== Mroh1 Maestro heat-like repeat-containing protein family member 1 in Mus musculus ==

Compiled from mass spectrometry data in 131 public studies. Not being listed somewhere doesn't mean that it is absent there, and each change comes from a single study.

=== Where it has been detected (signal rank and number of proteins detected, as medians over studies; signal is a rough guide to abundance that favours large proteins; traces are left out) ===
B16 cells	no. 640 of 5600 (1 study)
sperm	no. 560 of 4200 (3 studies, 540 to 920)
3T3-L1 adipocytes	no. 500 of 3000 (1 study)
podocytes	no. 910 of 7400 (1 study)
N9 microglia	no. 980 of 6300 (1 study)
preosteoclasts	no. 1300 of 5600 (1 study)
testis	no. 1500 of 7200 (3 studies, 730 to 3900)
kidney glomerulus	no. 1700 of 8800 (1 study)
lung fibroblasts	no. 1700 of 7100 (1 study)
pulmonary artery smooth muscle cells	no. 970 of 2200 (1 study)
reprogrammed hepatocytes	no. 1300 of 3800 (1 study)
bone marrow-derived macrophages	no. 1500 of 4800 (6 studies, 490 to 2800)
iKras PDAC cells	no. 1600 of 5100 (1 study)
cortical astrocytes	no. 1800 of 6500 (1 study)
IMG microglial cells	no. 2300 of 7700 (2 studies, 1800 to 2700)
cultured microglia	no. 2300 of 7000 (1 study)
Hoxb8-derived macrophages	no. 2000 of 5100 (2 studies, 1600 to 2400)
fibroblasts	no. 2500 of 7900 (1 study)
bone marrow-derived macrophages (Mus musculus with Mycobacterium avium)	no. 1400 of 2100 (1 study)
spinal cord macrophages	no. 2800 of 8400 (1 study)
ML-1 cells	no. 2600 of 7000 (1 study)
BV-2 cells	no. 2400 of 6000 (3 studies, 1200 to 4200)
mini-oocytes	no. 2400 of 6000 (1 study)
visceral adipose tissue	no. 2900 of 8700 (1 study)
full-grown oocytes	no. 2100 of 4200 (1 study)
skin fibroblasts	no. 2400 of 5400 (1 study)
AML12 cells	no. 2100 of 4100 (1 study)
MH22a cells	no. 2600 of 6300 (1 study)
kidney tubules	no. 2600 of 6100 (2 studies, 2500 to 2600)
glomeruli	no. 3300 of 9700 (1 study)
NSC-34 cells	no. 2700 of 6300 (1 study)
bone marrow neutrophils	no. 2100 of 3800 (2 studies, 2000 to 2200)
C2C12 cells	no. 2700 of 6100 (2 studies, 2600 to 2900)
mast cells	no. 2900 of 6600 (1 study)
subcutaneous adipose tissue	no. 3400 of 8700 (1 study)
pancreatic cancer cells	no. 3100 of 7100 (1 study)
gonadal white adipocytes	no. 3300 of 7600 (1 study)
bEnd.3 cells	no. 2900 of 5600 (1 study)
embryonic fibroblasts	no. 3200 of 6400 (9 studies, middle half 1700 to 3600)
brown adipose tissue	no. 3200 of 6300 (2 studies, 3100 to 3400)
B cells	no. 3400 of 7000 (2 studies, 3300 to 3500)
liver	no. 3400 of 6900 (14 studies, middle half 2900 to 3800)
spleen	no. 3800 of 8300 (3 studies, 3200 to 5100)
MIN6 cells	no. 3800 of 8300 (1 study)
liver-recruited macrophages	no. 2900 of 4600 (1 study)
splenic red pulp macrophages	no. 3400 of 6400 (1 study)
cancer-associated fibroblasts	no. 3200 of 5500 (1 study)
LM3 cells	no. 3200 of 5800 (1 study)
lung neutrophils	no. 2800 of 4200 (1 study)
cortex	no. 3500 of 6700 (1 study)
lung	no. 3800 of 7400 (8 studies, middle half 3400 to 5300)
hippocampus	no. 3800 of 7300 (3 studies, 3800 to 5300)
bone marrow	no. 3900 of 7600 (2 studies, 3100 to 4700)
hippocampal neurons	no. 3800 of 7300 (2 studies, 3700 to 4000)
kidney	no. 4100 of 7900 (5 studies, 2900 to 5100)
Hepa 1-6 cells	no. 3100 of 4500 (1 study)
ileum	no. 3600 of 6100 (1 study)
pancreas	no. 4200 of 7900 (1 study)
LLC cells	no. 3500 of 5500 (1 study)
stomach	no. 4200 of 7700 (3 studies, 3500 to 5600)
microglia	no. 4100 of 7400 (1 study)
distal colon	no. 3700 of 6000 (1 study)
blood myeloid cells	no. 3900 of 6000 (1 study)
proximal colon	no. 3900 of 5900 (1 study)
hepatocytes	no. 4600 of 7700 (2 studies, 4000 to 5100)
brain endothelial cells	no. 4500 of 7200 (1 study)
Th17 cells	no. 4100 of 6000 (1 study)
cortical neurons	no. 4900 of 8600 (1 study)
peritoneal macrophages	no. 4400 of 6800 (1 study)
brain	no. 5600 of 9900 (1 study)
primary neurons	no. 5400 of 9200 (1 study)
thymus	no. 5100 of 8000 (1 study)
hepatoma cells	no. 5300 of 8600 (1 study)
Th2 cells	no. 4800 of 7100 (1 study)
pluripotent stem cells	no. 4800 of 7000 (1 study)
large intestine	no. 5100 of 7300 (1 study)
blood progenitor cells	no. 5400 of 8300 (1 study)
thalamus	no. 5800 of 8800 (1 study)

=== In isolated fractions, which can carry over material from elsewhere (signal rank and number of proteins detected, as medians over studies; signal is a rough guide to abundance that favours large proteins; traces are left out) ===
primary myoblasts, cytoplasm	no. 780 of 3800 (1 study)
MH-S cells, extracellular vesicles	no. 920 of 4300 (1 study)
bone marrow, membranes	no. 2400 of 8900 (1 study)

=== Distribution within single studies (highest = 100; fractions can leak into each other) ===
cultured microglia 100, BV-2 cells 92, microglia 1
kidney 100, liver 73, brain 54
fractions of 4T1 cells: small extracellular vesicles 100, blebbisomes 76, large extracellular vesicles 67, motile vesicles 50, down to 2800 g pellet 31

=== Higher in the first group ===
3T3-L1 adipocytes differentiated in culture | Lactobacillus reuteri lysate vs untreated, day 8 of differentiation | 2.7x (n=4)
mouse Ba/F3 cells expressing FLT3-ITD with the insertion in the tyrosine kinase domain | quizartinib (24 h) vs untreated | 1.5x (n=4)
cytoplasmic fraction of bone marrow cells from INR leukemic mice co-cultured with bone marrow endothelial cells | Compound 27 Elovl1 inhibitor (5 days) vs vehicle | 1.7x (n=3)
membrane fraction of bone marrow cells from INR leukemic mice co-cultured with bone marrow endothelial cells | Compound 27 Elovl1 inhibitor (7 days) vs vehicle | 2.1x (n=3)
cultured mouse cells with wild-type ZNG1 | Beng50 vs untreated, wild-type cells | 1.7x (n=4)
mouse embryonic fibroblasts and early iPSC colonies during reprogramming with Yamanaka factors | CYLD-deficient vs wild-type, day 3 of reprogramming | 1.8x (n=3)
mouse EPP2 pancreatic cancer cells with doxycycline-induced Cas9 | Ctu1 knockout vs control, both with 50 nM rapamycin | 1.9x (n=5)
mouse EPP2 pancreatic cancer cells with doxycycline-induced Cas9 | Elp3 knockout vs control, both with 50 nM rapamycin | 2.2x (n=5)
mouse EPP2 pancreatic cancer cells with doxycycline-induced Cas9 | 50 nM rapamycin (40 h) vs DMSO in Ctu1 knockout cells | 1.9x (n=5)
mouse EPP2 pancreatic cancer cells with doxycycline-induced Cas9 | 50 nM rapamycin (40 h) vs DMSO in Elp3 knockout cells | 2.1x (n=5)
medium conditioned for 24 h by gonadal white adipose tissue adipocytes from high-fat-diet-fed mice | medium from Atg7 knockout adipocytes vs medium from wild type adipocytes, both on high-fat diet | 1.8x (n=4)
neutrophils differentiated from mouse Hoxb8 cells for 4 days vs mouse Hoxb8 cell-derived progenitors, before differentiation | day 4 neutrophils vs day 0 progenitors, control cells | 6.1x (n=3)
livers of adult female mice after 24 h fasting | hepatocyte Tsc1 knockout vs wild type | 1.7x (n=4)
livers of adult female mice after 24 h fasting | hepatocyte Tsc1 knockout with RagA GTP vs wild type | 1.4x (n=4)
quiescent primary lung fibroblasts from mice, grown to confluence in culture | 32 °C vs 37 °C, both in 350 mOsm/l medium | 1.4x (n=2)
cultured primary mouse mast cells | IL-4 vs untreated | 1.7x (n=4)
cultured primary mouse mast cells | IgE and IL-4 vs untreated | 2.4x (n=4)
cultured primary mouse mast cells | IL-4 and IL-33 vs untreated | 1.6x (n=4)
cultured primary mouse mast cells | IgE, IL-4 and IL-33 vs untreated | 1.9x (n=4)
matrix vesicles isolated from extracellular matrix of MC3T3-E1 mouse osteoblast cultures | day 21 vs day 7 of osteogenic differentiation | 1.6x (n=3)
oocytes isolated from mouse ovaries | postnatal day 5 vs day 2 | 11x (n=6)
pancreatic islets of female mice | beta-cell Vps41 knockout vs floxed control | 4.8x (n=3)

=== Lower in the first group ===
primary B cells from mouse lymph nodes | activated vs naive | 1.8x (n=3)
B cells purified from lymph nodes of adult C57BL/6 mice | anti-IgM (40 h) vs naive | 2.1x (n=3)
B cells purified from lymph nodes of adult C57BL/6 mice | anti-IgM + anti-CD40 (40 h) vs naive | 3.5x (n=3)
B cells purified from lymph nodes of adult C57BL/6 mice | anti-IgM + anti-CD40 + IL-4 (40 h) vs naive | 2.5x (n=3)
B cells purified from lymph nodes of adult C57BL/6 mice | anti-IgM + IL-4 (40 h) vs naive | 1.9x (n=3)
C2C12 mouse myoblast cells | Zbed6 knockout vs wild type | 1.7x
C2C12 mouse myoblast cell lysates | Igf2 GGCT motif deletion vs wild type | 3.1x
primary CD4+ T cells from mice transduced with an empty vector | CD3/CD28 activation for 48 h vs non-stimulated, empty vector | 2.1x (n=4)
CD8+ T cells from wild-type mice | CD3/CD28 stimulation for 48 h vs not stimulated, Foxk1 knockout | 1.8x (n=4)
cultured mouse cells with mutant ZNG1 vs cultured mouse cells with wild-type ZNG1 | ZNG1 mutant vs wild type, both with Beng50 | 2.1x (n=4)
in vitro activated cytotoxic T lymphocytes from mouse, maintained in IL-2 | Usp30 knockout vs wild type, both restimulated with anti-CD3 for 4.5 h plus cycloheximide | 1.7x (n=4)
mouse embryonic stem cells (E14TG2a) differentiated towards epiblast-like cells | 24 h of epiblast-like cell induction vs untreated | 2.3x (n=4)
mouse embryonic stem cells (E14TG2a) differentiated towards epiblast-like cells | 48 h of epiblast-like cell induction vs untreated | 4.1x (n=4)
epiblast-like cells differentiated for 48 h from mouse J1 embryonic stem cells vs naive mouse J1 embryonic stem cells cultured in 2i/LIF | epiblast-like cells (48 h differentiation) vs naive embryonic stem cells, both wild type | 1.8x (n=3)
mouse embryonic stem cell-derived gastruloids | 48 h vs 0 h | quantified only in 0 h (n=3)
RNA-crosslinked protein interface fraction (OOPS) of mouse iKras pancreatic ductal adenocarcinoma cells | Kras G12D induction (doxycycline 24 h) vs uninduced | 1.5x (n=6)
liver of mice | CDAHFD vs regular chow | 1.9x (n=6)
oocytes isolated from mouse ovaries | postnatal day 15 vs day 10 | 3x (n=6)

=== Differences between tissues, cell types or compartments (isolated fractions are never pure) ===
extracellular vesicles from mouse 4T1 breast cancer cells | MoVes vs small EVs | 1.8x lower (n=3)
extracellular vesicles from mouse 4T1 breast cancer cells | MoVes vs large EVs | 1.5x lower (n=3)
Mus musculus | kidney vs brain | 1.8x higher (n=2)
Mus musculus nuclear extract | kidney vs liver, ZT10 | 2.9x higher (n=3)
Mus musculus | liver vs brain | 1.3x higher (n=2)